# RHTO_00709 Uncharacterized protein, Rhodotorula toruloides [M7WX47]

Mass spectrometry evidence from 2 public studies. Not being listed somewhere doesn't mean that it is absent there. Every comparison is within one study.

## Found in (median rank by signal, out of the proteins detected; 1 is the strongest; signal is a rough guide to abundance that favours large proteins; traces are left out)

cultured cells — no. 1300 of 2600 (2 studies, 1200 to 1300)

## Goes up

120 h stationary phase vs 48 h exponential phase — Rhodotorula toruloides cells grown on xylose in batch bioreactors — 2.2-fold (n=3)
168 h late stationary phase vs 48 h exponential phase — Rhodotorula toruloides cells grown on xylose in batch bioreactors — 2.3-fold (n=3)